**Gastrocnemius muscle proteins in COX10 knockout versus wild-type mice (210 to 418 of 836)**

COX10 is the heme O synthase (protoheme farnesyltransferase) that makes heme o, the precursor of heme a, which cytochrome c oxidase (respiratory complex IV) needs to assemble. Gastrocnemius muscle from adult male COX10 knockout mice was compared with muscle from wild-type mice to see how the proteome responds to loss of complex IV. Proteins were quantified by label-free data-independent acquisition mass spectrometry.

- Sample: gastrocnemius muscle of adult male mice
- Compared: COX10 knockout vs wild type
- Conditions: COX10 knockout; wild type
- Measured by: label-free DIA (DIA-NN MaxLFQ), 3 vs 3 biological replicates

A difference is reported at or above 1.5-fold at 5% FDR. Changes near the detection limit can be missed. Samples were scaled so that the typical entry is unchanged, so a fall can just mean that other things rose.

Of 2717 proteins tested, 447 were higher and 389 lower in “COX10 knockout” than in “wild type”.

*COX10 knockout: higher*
- Cox7a2l [Q61387]; 2.8-fold
- Ctsz [Q9WUU7]; 2.8-fold
- Crym [O54983]; 2.8-fold
- Mtx2 [O88441]; 2.8-fold
- Nfu1 [Q9QZ23]; 2.8-fold
- Hibadh [Q99L13]; 2.8-fold
- Acss1 [Q99NB1]; 2.7-fold
- Sirt3 [Q8R104]; 2.7-fold
- Mrps31 [Q61733]; 2.7-fold
- Casq2 [O09161]; 2.7-fold
- Acadl [P51174]; 2.7-fold
- Eci2 [Q9WUR2]; 2.7-fold
- Stoml2 [Q99JB2]; 2.7-fold
- Mrpl47 [Q8K2Y7]; 2.7-fold
- Xrcc6 [P23475]; 2.7-fold
- Cryab [P23927]; 2.7-fold
- Atp5po [Q9DB20]; 2.7-fold
- Mlycd [Q99J39]; 2.7-fold
- Gar1 [Q9CY66]; 2.7-fold
- Ncam1 [P13595]; 2.7-fold
- Fabp5 [Q05816]; 2.6-fold
- Ubxn4 [Q8VCH8]; 2.6-fold
- Fdxr [Q61578]; 2.6-fold
- Eci1 [P42125]; 2.6-fold
- Fam136a [Q9CR98]; 2.6-fold
- Entpd1 [P55772]; 2.6-fold
- Mrpl45 [Q9D0Q7]; 2.6-fold
- Acot9 [Q9R0X4]; 2.6-fold
- Mcpt4 [P21812]; 2.6-fold
- Timm9 [Q9WV98]; 2.6-fold
- Uqcrq [Q9CQ69]; 2.6-fold
- Tm9sf4 [Q8BH24]; 2.6-fold
- Enpep [P16406]; 2.6-fold
- Tefm [Q5SSK3]; 2.6-fold
- Hspe1 [Q64433]; 2.5-fold
- Mrpl46 [Q9EQI8]; 2.5-fold
- Sf3a1 [Q8K4Z5]; 2.5-fold
- Tango2 [P54797]; 2.5-fold
- Lrrc57 [Q9D1G5]; 2.5-fold
- Gcsh [Q91WK5]; 2.5-fold
- Iba57 [Q8CAK1]; 2.5-fold
- Dnajc11 [Q5U458]; 2.5-fold
- Mrps15 [Q9DC71]; 2.4-fold
- Hadhb [Q99JY0]; 2.4-fold
- Afg3l1 [Q920A7]; 2.4-fold
- Atp2a2 [O55143]; 2.4-fold
- Ucp3 [P56501]; 2.4-fold
- Tomm22 [Q9CPQ3]; 2.4-fold
- Adhfe1 [Q8R0N6]; 2.4-fold
- Dap3 [Q9ER88]; 2.4-fold
- Ftl1 [P29391]; 2.4-fold
- Mrps18b [Q99N84]; 2.4-fold
- Ambp [Q07456]; 2.4-fold
- Lars2 [Q8VDC0]; 2.4-fold
- Vwa8 [Q8CC88]; 2.4-fold
- Pmpca [Q9DC61]; 2.4-fold
- Hars2 [Q99KK9]; 2.4-fold
- Ech1 [O35459]; 2.4-fold
- Hsdl2 [Q2TPA8]; 2.3-fold
- Fastkd2 [Q922E6]; 2.3-fold
- Aldh9a1 [Q9JLJ2]; 2.3-fold
- Hspa9 [P38647]; 2.3-fold
- Trnt1 [Q8K1J6]; 2.3-fold
- Htra2 [Q9JIY5]; 2.3-fold
- Fasn [P19096]; 2.3-fold
- Timm10 [P62073]; 2.3-fold
- Gfm1 [Q8K0D5]; 2.3-fold
- Pfn1 [P62962]; 2.3-fold
- Mrpl48 [Q8JZS9]; 2.3-fold
- Tmem65 [Q4VAE3]; 2.3-fold
- Rdh13 [Q8CEE7]; 2.3-fold
- Mrps24 [Q9CQV5]; 2.3-fold
- Ckmt1/Ckmt2 [P30275]; 2.3-fold
- Afg3l2 [Q8JZQ2]; 2.3-fold
- Cox20 [Q9D7J4]; 2.3-fold
- Sars2 [Q9JJL8]; 2.3-fold
- Cma1 [P21844]; 2.3-fold
- Fth1 [P09528]; 2.3-fold
- H2az1/H2az2 [P0C0S6]; 2.3-fold
- Gstz1 [Q9WVL0]; 2.3-fold
- Poldip2 [Q91VA6]; 2.3-fold
- Lcp1 [Q61233]; 2.2-fold
- Mrpl43 [Q99N89]; 2.2-fold
- Mrps6 [P58064]; 2.2-fold
- Cad [B2RQC6]; 2.2-fold
- Hspb6 [Q5EBG6]; 2.2-fold
- Atp5f1e [P56382]; 2.2-fold
- Pgam5 [Q8BX10]; 2.2-fold
- Ptcd3 [Q14C51]; 2.2-fold
- Nln [Q91YP2]; 2.2-fold
- Ccdc51 [Q3URS9]; 2.2-fold
- Lyn [P25911]; 2.2-fold
- Uqcrb [Q9D855]; 2.2-fold
- Grsf1 [Q8C5Q4]; 2.2-fold
- Timm23 [Q9WTQ8]; 2.2-fold
- Gnpda2 [Q9CRC9]; 2.2-fold
- Gfm2 [Q8R2Q4]; 2.2-fold
- Ablim1 [Q8K4G5]; 2.2-fold
- Echs1 [Q8BH95]; 2.2-fold
- Ndufaf2 [Q59J78]; 2.2-fold
- Gda [Q9R111]; 2.2-fold
- Serpina3m [Q03734]; 2.2-fold
- Atpaf2 [Q91YY4]; 2.1-fold
- Naga [Q9QWR8]; 2.1-fold

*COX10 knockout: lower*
- Isoc1 [Q91V64]; 2.4-fold
- Sra1 [Q80VJ2]; 2.4-fold
- Cacna1s [Q02789]; 2.4-fold
- Cacnb3/Cacnb1 [P54285]; 2.4-fold
- Mapk9 [Q9WTU6]; 2.4-fold
- Myoz3 [Q8R4E4]; 2.4-fold
- Thnsl2 [Q80W22]; 2.4-fold
- Popdc1 [Q9ES83]; 2.4-fold
- Acsl3 [Q9CZW4]; 2.4-fold
- Pgam2 [O70250]; 2.4-fold
- Eno3 [P21550]; 2.4-fold
- Mlec [Q6ZQI3]; 2.4-fold
- Synpo2 [Q91YE8]; 2.4-fold
- Acta1 [P68134]; 2.4-fold
- Gpc1 [Q9QZF2]; 2.4-fold
- Capzb [P47757]; 2.4-fold
- Trdn [E9Q9K5]; 2.4-fold
- Npepl1 [Q6NSR8]; 2.4-fold
- Hif1an [Q8BLR9]; 2.4-fold
- Pkm [P52480]; 2.3-fold
- Smyd1 [P97443]; 2.3-fold
- Ttn [A2ASS6]; 2.3-fold
- Rtn2 [O70622]; 2.3-fold
- Amy1 [P00687]; 2.3-fold
- Grhpr [Q91Z53]; 2.3-fold
- Park7 [Q99LX0]; 2.3-fold
- Tpi1 [P17751]; 2.3-fold
- Crocc [Q8CJ40]; 2.3-fold
- Abcc9 [P70170]; 2.3-fold
- Slc41a3 [Q921R8]; 2.3-fold
- Scrn3 [Q3TMH2]; 2.3-fold
- Rps6ka3 [P18654]; 2.3-fold
- Kcnj11 [Q61743]; 2.3-fold
- Lhpp [Q9D7I5]; 2.3-fold
- Hikeshi [Q9DD02]; 2.3-fold
- Rnpep [Q8VCT3]; 2.2-fold
- Nek7 [Q9ES74]; 2.2-fold
- Tbc1d17 [Q8BYH7]; 2.2-fold
- Ppp1r14c [Q8R4S0]; 2.2-fold
- Plec [Q9QXS1]; 2.2-fold
- Rida [P52760]; 2.2-fold
- Adi1 [Q99JT9]; 2.2-fold
- Ccpg1 [Q640L3]; 2.2-fold
- Cuedc1 [Q8R3V6]; 2.2-fold
- Ryr1 [E9PZQ0]; 2.2-fold
- Jph2 [Q9ET78]; 2.2-fold
- Ptges3l [Q9D9A7]; 2.2-fold
- Klhl31 [Q8BWA5]; 2.2-fold
- Tapt1 [Q4VBD2]; 2.2-fold
- Pitpna [P53810]; 2.2-fold
- Arih2 [Q9Z1K6]; 2.2-fold
- Tbc1d1 [Q60949]; 2.2-fold
- Stat5b [P42232]; 2.2-fold
- Cpe [Q00493]; 2.2-fold
- Cdc34 [Q8CFI2]; 2.1-fold
- Nqo2 [Q9JI75]; 2.1-fold
- Apeh [Q8R146]; 2.1-fold
- Chmp1b2 [Q9CQD4]; 2.1-fold
- Pgk1 [P09411]; 2.1-fold
- Nt5c1a [A3KFX0]; 2.1-fold
- Mat2b [Q99LB6]; 2.1-fold
- Carnmt1 [Q80UY1]; 2.1-fold
- Impa1 [O55023]; 2.1-fold
- C2cd2 [E9Q3C1]; 2.1-fold
- Fitm1 [Q91V79]; 2.1-fold
- Pdlim7 [Q3TJD7]; 2.1-fold
- Tnnc2 [P20801]; 2.1-fold
- Vkorc1l1 [Q6TEK5]; 2.1-fold
- Myl1 [P05977]; 2.1-fold
- Sephs2 [P97364]; 2.1-fold
- Ppp3cb [P48453]; 2.1-fold
- Tmcc1 [Q69ZZ6]; 2.1-fold
- Glo1 [Q9CPU0]; 2.1-fold
- Sypl2 [O89104]; 2.1-fold
- Homer1 [Q9Z2Y3]; 2.1-fold
- Map2k2 [Q63932]; 2.1-fold
- Spr [Q64105]; 2.1-fold
- Chp1 [P61022]; 2.1-fold
- Gart [Q64737]; 2.1-fold
- Zc3h15 [Q3TIV5]; 2-fold
- Pfkm [P47857]; 2-fold
- Prkar2a [P12367]; 2-fold
- Armt1 [A6H630]; 2-fold
- Mapk14 [P47811]; 2-fold
- Ubac1 [Q8VDI7]; 2-fold
- Prkab2 [Q6PAM0]; 2-fold
- Ces1d [Q8VCT4]; 2-fold
- Camk2g [Q923T9]; 2-fold
- Paics [Q9DCL9]; 2-fold
- Aimp1 [P31230]; 2-fold
- Lrpap1 [P55302]; 2-fold
- Bpnt1 [Q9Z0S1]; 2-fold
- Tmod1 [P49813]; 2-fold
- Ppp2r2a [Q6P1F6]; 2-fold
- Pgp [Q8CHP8]; 2-fold
- Grb2 [Q60631]; 2-fold
- Synpo [Q8CC35]; 2-fold
- Capn1 [O35350]; 2-fold
- Mat2a [Q3THS6]; 2-fold
- Sar1a/Sar1b [P36536]; 2-fold
- Akr1b1 [P45376]; 2-fold
- Gpi [P06745]; 2-fold
- Prdx4 [O08807]; 2-fold
- Chordc1 [Q9D1P4]; 2-fold
- Fbxo40 [P62932]; 2-fold